== Serine incorporator 3 (SERINC3), Homo sapiens ==

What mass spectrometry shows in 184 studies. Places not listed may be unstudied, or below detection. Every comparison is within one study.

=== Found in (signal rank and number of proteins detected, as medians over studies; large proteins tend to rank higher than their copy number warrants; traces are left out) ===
sperm | #1800 of 5000 (4 studies, 1200 to 2000)
pancreatic duct-like organoids | #1600 of 3900 (1 study)
IMR-90 cells | #2500 of 7500 (1 study)
melanoma cells | #2600 of 7400 (1 study)
hepatic stellate cells | #2500 of 6400 (1 study)
blood | #1900 of 3400 (1 study)
MelJuSo cells | #2700 of 6700 (1 study)
COR-L24 cells | #3000 of 8500 (1 study)
cerebral cortex | #2600 of 6200 (2 studies, 1900 to 3300)
NB1 cells | #2700 of 6700 (1 study)
3D bone model | #2000 of 3300 (1 study)
valve interstitial cells | #3000 of 7600 (1 study)
SW480 and SW620 cells | #2100 of 3700 (1 study)
dermal fibroblasts | #3100 of 7500 (2 studies, 3000 to 3100)
N/TERT-1 keratinocytes | #3000 of 6900 (1 study)
thoracic aorta | #3000 of 6800 (1 study)
platelets | #2200 of 3500 (3 studies, 1700 to 2500)
NCI-H660 cells | #3600 of 9500 (1 study)
osteoblasts | #3100 of 7100 (1 study)
MFM223 and MDA-MB-231 cells | #3100 of 6900 (1 study)
OCI-Ly1 cells | #3300 of 7900 (1 study)
soleus muscle | #2900 of 5800 (1 study)
AsPC-1 cells | #3200 of 6700 (1 study)
SW1990 cells | #3400 of 7000 (1 study)
MRC-5 cells (Homo sapiens with Simian adenovirus Y25 with Severe acute respiratory syndrome coronavirus 2) | #3100 of 5900 (1 study)
KM12L4a cells | #3000 of 5600 (1 study)
NCI-H1568 cells | #3400 of 7200 (1 study)
Hs 578T cells | #3100 of 5800 (1 study)
prefrontal cortex | #3800 of 8500 (1 study)
MRC-5 cells | #3200 of 5900 (1 study)
bladder cancer cell lines | #2900 of 4900 (1 study)
BT-549 cells | #3600 of 7200 (2 studies, 3000 to 4200)
articular chondrocytes | #3700 of 7200 (1 study)
MIA PaCa-2 cells | #3500 of 6400 (2 studies, 3100 to 3900)
1321N1 cells | #4500 of 11000 (1 study)
kidney tubular epithelial cells | #4200 of 9200 (1 study)
U-87 MG cells | #3900 of 7900 (2 studies, 2800 to 5000)
mammary xenograft tumor (Homo sapiens with Mus musculus) | #4000 of 8100 (1 study)
HT-1080 cells | #4100 of 8500 (2 studies, 3200 to 5000)
patient-derived tumoroids | #3600 of 6600 (1 study)
MCF7 cells | #4000 of 8300 (3 studies, 3900 to 5300)
MDA-MB-231 cells | #3600 of 6500 (12 studies, middle half 3200 to 4000)
Ewing sarcoma cells | #3800 of 7300 (1 study)
iPSC-derived neurons | #3800 of 7500 (2 studies, 3400 to 4300)
K029A cells | #3600 of 6600 (1 study)
KM12C cells | #3700 of 6800 (1 study)
HPAC cells | #3600 of 6100 (1 study)
gastric cancer cell lines | #4100 of 7500 (1 study)
A549-hACE2 cells | #3800 of 6700 (1 study)
iPSC-derived endothelial cells | #3900 of 6700 (1 study)
A375 cells | #3900 of 6800 (3 studies, 3300 to 5000)
A549-ACE2 cells | #3800 of 6300 (1 study)
GAMG cells | #4000 of 7000 (2 studies, 3100 to 4900)
BT-20 cells | #4300 of 8100 (1 study)
liver endothelial cells | #4500 of 8400 (1 study)
AML cells | #4000 of 6600 (1 study)
colorectal cancer organoids | #3800 of 6200 (1 study)
OVCAR-8 cells | #3800 of 6000 (1 study)
LNCaP cells | #4700 of 8800 (1 study)
cholangiocytes | #4300 of 7500 (1 study)
A549-hACE2 cells (Homo sapiens with Severe acute respiratory syndrome coronavirus 2) | #4100 of 6700 (1 study)
SNU-C5 cells (Homo sapiens with Escherichia coli) | #4800 of 9100 (1 study)
pleura | #3700 of 5500 (1 study)
SNU-C5 cells | #4500 of 8000 (1 study)
giant cell tumor of bone cells | #4300 of 7000 (1 study)
T47D cells | #4200 of 6900 (1 study)
synovial membrane | #4300 of 7000 (1 study)
A549-ACE2 cells (Homo sapiens with Severe acute respiratory syndrome coronavirus 2) | #4100 of 6300 (1 study)
Calu-3 cells | #4400 of 7400 (1 study)
A549 cells (Homo sapiens with Simian adenovirus Y25 with Severe acute respiratory syndrome coronavirus 2) | #4100 of 6400 (1 study)
HUVEC | #4400 of 7300 (2 studies, 3800 to 5000)
Huh7 cells | #4500 of 7600 (5 studies, 500 to 5000)
MCF7 and T47D cells | #4500 of 7400 (1 study)
aortic endothelial cells | #4900 of 8600 (1 study)
cardiac endothelial cells | #4800 of 8400 (1 study)
NCI-H2030 cells | #4200 of 6200 (1 study)
glioma stem cells | #4400 of 7000 (1 study)
HCCLM3 cells | #4000 of 5800 (1 study)
SH-SY5Y cells | #5000 of 8900 (2 studies, 4200 to 5800)
CD4+ T cells | #4700 of 7700 (2 studies, 4200 to 5200)
A549 cells | #4700 of 7700 (4 studies, 4200 to 5100)
Huh7 cells (Homo sapiens with Severe acute respiratory syndrome coronavirus 2) | #4700 of 7600 (1 study)
fibroblasts | #4700 of 7600 (1 study)
PEO1 cells | #4200 of 6300 (1 study)
A549 cells (Homo sapiens with Influenza A virus) | #5000 of 8600 (1 study)
RKO cells | #4600 of 7300 (1 study)
U2OS cells | #4800 of 8000 (1 study)
H441 cells | #4800 of 7700 (2 studies, 4700 to 4900)
OVCAR-3 cells | #4700 of 7300 (1 study)
KM12SM cells | #4500 of 6700 (1 study)
Jurkat cells | #4400 of 6500 (1 study)
PANC-1 cells | #5100 of 8600 (1 study)
BLM cells | #4800 of 7700 (1 study)
Ishikawa cells | #4500 of 6800 (1 study)
bone marrow mesenchymal stem cells | #4600 of 7100 (1 study)
blood outgrowth endothelial cells | #5000 of 8300 (1 study)
brain endothelial cells | #5100 of 8500 (1 study)
HAP1 cells | #4900 of 7800 (2 studies, 4700 to 5200)
kidney endothelial cells | #5200 of 8500 (1 study)
SW620 cells | #4600 of 6800 (1 study)
WM239A cells | #4800 of 7200 (1 study)
osteosarcoma cells | #4800 of 7100 (1 study)
SUM159PT cells | #4800 of 7200 (1 study)
cultured cancer cells | #5200 of 8300 (1 study)
lung endothelial cells | #5300 of 8500 (1 study)
placenta barrier model | #4800 of 7000 (1 study)
OV231 cells | #4800 of 7200 (1 study)
SK-MEL-28 cells | #6000 of 11000 (1 study)
HCT116 cells | #5500 of 9000 (3 studies, 5200 to 7300)
Merkel cell carcinoma xenograft tumor (Homo sapiens with Mus musculus) | #6000 of 11000 (1 study)
embryonic stem cells | #5600 of 9200 (2 studies, 5400 to 5700)
leukemic stem/progenitor cells | #5100 of 7800 (1 study)
skin organoid epidermis | #4900 of 7100 (1 study)
RC-K8 cells | #5200 of 7800 (1 study)
LS180 cells | #6100 of 11000 (1 study)
SW480 cells | #5400 of 8500 (3 studies, 3900 to 5700)
head and neck squamous cell carcinoma tumor | #5600 of 9200 (1 study)
foreskin fibroblasts | #5000 of 7200 (1 study)
Calu-3 cells (Homo sapiens with Severe acute respiratory syndrome coronavirus 2) | #5100 of 7500 (2 studies)
A-498 cells | #5100 of 7400 (1 study)
iPSC-derived macrophages | #5700 of 9100 (1 study)
SK-MEL-147 cells | #5400 of 8000 (1 study)
NCI-H929 cells | #5600 of 8500 (1 study)
HepG2 cells | #5400 of 8000 (4 studies, 3200 to 5700)
SU.86.86 cells | #5400 of 7900 (1 study)
MDA-MB-468 cells | #6400 of 11000 (1 study)
HT-29 cells | #6000 of 9400 (2 studies, 5100 to 6800)
LP-1 cells | #5600 of 8100 (1 study)
OPM-2 cells | #5600 of 8100 (1 study)
embryoid bodies | #6000 of 8900 (1 study)
iPSC-derived cardiomyocytes | #7700 of 11000 (1 study)

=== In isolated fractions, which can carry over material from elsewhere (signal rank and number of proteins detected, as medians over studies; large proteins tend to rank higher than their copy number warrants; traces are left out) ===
BJAB cells, cell surface | #110 of 940 (1 study)
HFFF-TERT fibroblasts, cell surface | #290 of 1900 (2 studies, 240 to 340)
HaCaT cells, cell surface | #230 of 1100 (1 study)
MDA-MB-231 cells, extracellular vesicles | #330 of 1800 (1 study)
MOLM-14 cells, extracellular vesicles | #520 of 2800 (1 study)
plasma cells, cell surface | #640 of 3500 (1 study)
PANC-1 cells, cell surface | #430 of 1400 (1 study)
vascular smooth muscle cells, extracellular vesicles | #740 of 3900 (1 study)
HF-TERT fibroblasts, cell surface (Homo sapiens with human cytomegalovirus) | #510 of 1700 (1 study)
K562 cells, lysosomes | #810 of 3700 (1 study)
HEK293T cells, lysosomes | #690 of 2600 (1 study)
C91/PL cells, virions (Homo sapiens with Human T-lymphotropic virus 1) | #620 of 2100 (1 study)
HEK293T cells, extracellular vesicles | #740 of 2500 (1 study)
IMR-90 cells, soluble fraction | #1600 of 7100 (1 study)

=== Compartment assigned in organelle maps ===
Golgi apparatus, including endosome and lysosome | HCC827 cells, MCF7 cells, NCI-H322 cells, U251 cells
cytoplasm | MRC-5 cells, fibroblasts

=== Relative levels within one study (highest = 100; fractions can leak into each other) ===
pleura cancer cell lines 100, thyroid cancer cells 79, biliary tract cancer cell lines 76, central nervous system cancer cell lines 75, down to bone cancer cell lines 24
BT-549 cells 100, HCC1569 cells 52, SK-BR-3 cells 48, HCC70 cells 46, down to HCC1187 cells 28
BT-549 cells 100, MDA-MB-231 cells 73, SUM185PE cells 69, MDA-MB-468 cells 63, down to HCC1599 cells 50
foreskin fibroblasts 100, embryonic stem cells 40, embryoid bodies 34
foreskin fibroblasts 100, embryonic stem cells 46, embryoid bodies 43
REH cells cell surface 100, EBV B lymphoblastoid cells cell surface 45, RS4;11 cells cell surface 31, BEL-1 cells cell surface 21, down to TOM-1 cells cell surface 10
COG-LL-317 cells 100, COG-LL-394h cells 88, COG-LL-332h cells 84, CCRF-HSB-2 cells 78, down to A3 cells 42
COR-L24 cells 100, SU.86.86 cells 19, KYSE-270 cells 8, TT cells 1
AsPC-1 cells 100, SW1990 cells 84, HPAC cells 69, Panc 10.05 cells 40, down to PANC-1 cells 27
fractions of MDA-MB-231 cells: small extracellular vesicles 100, blebbisomes 72, large extracellular vesicles 55, motile vesicles 42

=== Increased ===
extracellular vesicles isolated from human amniotic fluid; term vs second trimester gestation: 1.7x (n=6)
human ASC/TERT1 adipose-derived mesenchymal stem cells carrying an empty vector; osteogenic induction for 14 days vs growth medium (day 0), mock control cells: 3.2x (n=3)
primary human coronary artery endothelial cells cultured for 7 days; 1% O2 vs 20% O2 for 7 days: quantified only in 1% O2 (n=5)
cultured human cells (FamC set); Torin plus ATR inhibitor vs Torin alone: 1.8x (n=4)
cultured human cells (FamB set); Torin plus ATR inhibitor vs Torin alone: 2.3x (n=4)
normal human dermal fibroblasts cultured in vitro; conversion into adipocyte-like cells vs non-converted fibroblasts: 1.9x (n=6)
human Hap1 cells; chloroquine vs untreated: 4x (n=2)
human Hap1 cells; chloroquine vs untreated, both DDI2 knockout: 3.1x (n=2)
human HCC827 lung adenocarcinoma cells; gefitinib-resistant HCC827/GR vs parental HCC827: 1.6x (n=3)
extracellular vesicles from human HEK-293T cells; TSPAN3 overexpression vs CD63 overexpression: 2.1x (n=3)
human HEK293T cells; MG132 vs DMSO in complete medium: 2.4x (n=4)
human HepG2 cells; simvastatin (25 µM, 48 h) vs vehicle control: 2.6x (n=3, technical repeats)
human HMC3 microglial cells; Torin2 (24 h) vs DMSO: 1.6x (n=3)
human Huh7 hepatoma cells; 10 mM FAC with copper vs untreated: 1.6x (n=4)
human induced pluripotent stem cells differentiated into keratinocytes in culture; day 17 of differentiation vs day 0: 1.8x (n=5)
human KOLF2.1J iPSCs differentiated into neurons in culture; day 7 of neuronal differentiation vs undifferentiated iPSCs: 3.1x (n=5)
human KOLF2.1J iPSCs differentiated into neurons in culture; day 10 of neuronal differentiation vs undifferentiated iPSCs: 3.5x (n=5)
human KOLF2.1J iPSCs differentiated into neurons in culture; day 14 of neuronal differentiation vs undifferentiated iPSCs: 4.6x (n=5)
human KOLF2.1J iPSCs differentiated into neurons in culture; day 21 of neuronal differentiation vs undifferentiated iPSCs: 4.9x (n=5)
human KOLF2.1J iPSCs differentiated into neurons in culture; day 28 of neuronal differentiation vs undifferentiated iPSCs: 4.3x (n=5)
human K029A melanoma cells; chronic BRAF-inhibitor resistant vs parental, both DMSO-treated: 2.6x (n=3)
chronically BRAF-inhibitor adapted human K029A melanoma cells; pitavastatin (24 h) vs DMSO, in LacZ-expressing cells: 1.4x (n=3)
human K562 leukemia cells; CDS2 knockout vs control sgRNA: 1.8x (n=4)
lysosomes isolated by Lyso-IP from human K562 CRISPRi cells (total lysosomal extract); MYLIP knockdown vs non-targeting control: 1.6x (n=3)
lysosomes isolated by Lyso-IP from human K562 CRISPRi cells (total lysosomal extract); ATP6V1E1 knockdown vs non-targeting control: 3.1x (n=3)
human MDA-MB-231 breast cancer cells; PLXNB2 siRNA knockdown vs control siRNA, both as clusters: 1.9x (n=3)
human MDA-MB-231 breast cancer cells; palbociclib (7 days) vs DMSO, in serum-containing medium: 3.3x (n=2)
human MDA-MB-231 breast cancer cells; palbociclib (7 days) vs DMSO, serum-free medium for the last 24 h: 1.9x (n=3)
serum-free culture medium of human MDA-MB-231 breast cancer cells; palbociclib (7 days) vs DMSO: 2.5x (n=3)
human MIA PaCa-2 pancreatic cancer cells; JPH203 plus MK-2206 vs JPH203 alone: 2.1x (n=3)
human ReNcell neural stem cells differentiated into neurons; day 18 vs day 0 of neuronal induction, 3D culture: 1.6x (n=2)
human SH-SY5Y neuroblastoma cells; differentiation for 10 days vs undifferentiated, wild type: 2.6x (n=3)
human TOV-112D ovarian cancer cells treated with transfection reagent; tRNALeu(TAA) transfection vs no tRNA, both with 100 nM camptothecin: 1.6x (n=3)
small extracellular vesicles from human triple-negative breast cancer cells; chloroquine vs untreated: 2x (n=3)
small extracellular vesicles from human triple-negative breast cancer cells; chloroquine vs untreated, both in MAP1LC3B knockout: 1.9x (n=2)

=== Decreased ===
human 22Rv1 prostate cancer cells vs human RWPE-1 benign prostate epithelial cells; 22Rv1 prostate cancer cells vs benign RWPE-1 cells, both in MEM: 2.1x (n=3)
primary normal human bronchial epithelial cells (NHBE) grown in culture; DZNep vs vehicle, mock-infected: 1.8x (n=6)
primary normal human bronchial epithelial cells (NHBE) grown in culture; SARS-CoV infection vs mock, both vehicle-treated: 2.1x (n=6)
human Calu-3 cells; SARS-CoV-2 infection (24 h) vs mock: 1.6x (n=3)
FACS-sorted erythroid cells from in vitro differentiation of human CD34+ hematopoietic stem and progenitor cells; polychromatophilic stage vs late basophilic stage: 1.9x (n=4)
human HEK293 wild-type cells; hypoxia (1% O2, 1 week) vs normoxia (21% O2): 1.9x (n=3)
human HEK293T cells; MARCHF6 knockout vs non-targeting control: 1.3x (n=3)
human HFFF-TERT fibroblasts, cell-surface glycoprotein enrichment; vaccinia virus infection (18 h) vs mock: 1.7x (n=2)
proliferative early-passage human IMR90 lung fibroblasts; Inflachromene (5 days) vs untreated: 1.5x (n=3)
human induced pluripotent stem cells 201B7 vs human dermal fibroblasts HDF1388 in culture; iPSC 201B7 vs parental dermal fibroblasts: 8.8x (n=3)
human JMSU1 bladder cancer cells; erdafitinib-resistant vs parental: 1.5x (n=3)
human K029A melanoma cells; pitavastatin plus GGPP vs pitavastatin alone, in BRAF-inhibitor resistant cells: 1.3x (n=3)
immortalized human KM155C25 skeletal muscle satellite cells; differentiation day 2 (48 h) vs proliferating myoblasts (day -1): 1.3x (n=3)
human LM3 hepatocellular carcinoma cells; MALAT1 knockdown vs negative control: quantified only in control (n=3)
human LNCaP prostate cancer cells vs human RWPE-1 benign prostate epithelial cells; LNCaP prostate cancer cells vs benign RWPE-1 cells, both in MEM: 2.1x (n=3)
human MDA-MB-231 breast cancer cells; Melbourne Medium vs conventional DMEM, both in 2D culture: 3.2x (n=4)
extracellular vesicles secreted by human MOLM-14 acute myeloid leukemia cells; 100 nM crenolanib vs DMSO control: 1.7x (n=3)
extracellular vesicles secreted by human MOLM-14 acute myeloid leukemia cells; 10 nM crenolanib plus 50 nM HPI-1 vs DMSO control: 1.5x (n=3)
human OE33 oesophageal adenocarcinoma cells; radioresistant OE33R vs parental radiosensitive OE33P: 1.9x (n=4)
human RWPE-1 benign prostate epithelial cells; KSFM vs MEM culture medium in RWPE-1 cells: 1.6x (n=3)
human U251 glioblastoma cells under continuous temozolomide treatment; temozolomide for 6 days vs untreated: 1.8x (n=5)

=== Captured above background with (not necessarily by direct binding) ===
probe-labelled, click-enriched proteins from human HEK293T cells overexpressing ZDHHC20; ZDHHC20(Y181G) vs wild-type ZDHHC20, both labelled with 18-Bz probe: quantified only in Y181G mutant (n=4)
NeutrAvidin pull-downs of clicked lipid-probe-labelled proteins from human HEK293T cells; YnPal probe vs palmitic acid control: quantified only in YnPal wild type (n=2)
click chemistry streptavidin pull-downs (hydroxylamine eluted) from human HEK293T cells; alk-16 labelling vs DMSO, both hydroxylamine eluted: quantified only in alk-16 (n=3)
probe-labelled, click-enriched proteins from human PANC-1 cells overexpressing ZDHHC15; ZDHHC15(Y184G) vs wild-type ZDHHC15, both labelled with 20-cPr probe: quantified only in Y184G mutant (n=4)

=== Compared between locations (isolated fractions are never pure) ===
extracellular vesicles isolated by density gradient from postmortem brain tissue of individuals with Alzheimer's disease; density fraction 4 (endo-lysosomal-enriched EVs) vs fraction 1 (plasma membrane-enriched EVs): 1.9x higher (n=8)
Homo sapiens CD4+ T cells; membrane/organelle fraction vs cytosol, resting cells: 3.3x higher (n=3)
conditioned medium of human DiFi colorectal cancer cells grown in a 3D hollow-fiber bioreactor; heavy EVs vs small EVs: 5.3x higher (n=4)
Homo sapiens; foreskin fibroblasts vs H9 embryonic stem cells: 2.5x higher (n=3)
Homo sapiens; foreskin fibroblasts vs HS980 embryonic stem cells: 2.1x higher (n=3)
Homo sapiens; hepatic stellate cells vs hepatocytes: quantified only in Stellate cells (n=3)
extracellular vesicles from conditioned medium of human Jurkat cells; 100,000 g pellet vs 10,000 g pellet: 5.4x higher (n=3)
extracellular vesicles from human MDA-MB-231 breast cancer cells; MoVes vs small EVs: 2.3x lower (n=3)

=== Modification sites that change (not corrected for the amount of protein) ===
S383 phosphorylation (Q13530): washed blood platelets from healthy adult volunteers; CRP-XL (10 µg/ml, 5 min) vs resting: 1.4x lower (n=5)
T379 phosphorylation (Q13530): washed blood platelets from healthy adult volunteers; CRP-XL (10 µg/ml, 5 min) vs resting: 2.3x lower (n=5)